Zymomonas mobilis ZMO0469 – Uncharacterized protein

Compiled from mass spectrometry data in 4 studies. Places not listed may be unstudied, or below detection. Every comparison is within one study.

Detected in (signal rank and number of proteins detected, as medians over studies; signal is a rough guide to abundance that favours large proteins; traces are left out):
  cultured cells; no. 1100 of 1600 (1 study)

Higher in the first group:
  cellobiose-adapted growth vs glucose growth [cell pellets of Zymomonas mobilis ZM4 expressing Caulobacter crescentus glycosyl hydrolase GH3]: 1.5x (n=3)
  0.15 M isobutanol vs untreated minimal medium [Zymomonas mobilis ZM4 cultures grown anaerobically]: 1.6x (n=4)

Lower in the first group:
  oxygen exposure for 30 min vs anaerobic time zero [Zymomonas mobilis ZM4 cultures in minimal glucose medium]: 1.8x (n=3)
  oxygen exposure for 60 min vs anaerobic time zero [Zymomonas mobilis ZM4 cultures in minimal glucose medium]: 1.9x (n=3)
  oxygen exposure for 120 min vs anaerobic time zero [Zymomonas mobilis ZM4 cultures in minimal glucose medium]: 2x (n=3)
  ammonium-limited shift to N2 fixation (1 h) vs ammonium-replete control at 1 h [anaerobic minimal-medium cultures of Zymomonas mobilis ZM4 grown on glucose]: 3.6x (n=2)
  ammonium-limited shift to N2 fixation (2 h) vs ammonium-replete control at 2 h [anaerobic minimal-medium cultures of Zymomonas mobilis ZM4 grown on glucose]: 18x (n=2)